**Rattus norvegicus Crls1 (Cardiolipin synthase (CMP-forming))**

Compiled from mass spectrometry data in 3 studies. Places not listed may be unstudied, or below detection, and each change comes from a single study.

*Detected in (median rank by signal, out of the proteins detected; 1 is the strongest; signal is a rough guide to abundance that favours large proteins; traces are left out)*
• kidney — rank 4000 of 7600 (2 studies, 3500 to 4500)

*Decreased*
• membrane-enriched fraction of rat L6 myoblast cell line differentiated into myotubes | 3 days of differentiation vs undifferentiated myoblasts | 1.7x (n=3)
• membrane-enriched fraction of rat L6 myoblast cell line differentiated into myotubes | 7-day myotubes vs undifferentiated myoblasts | 2.3x (n=3)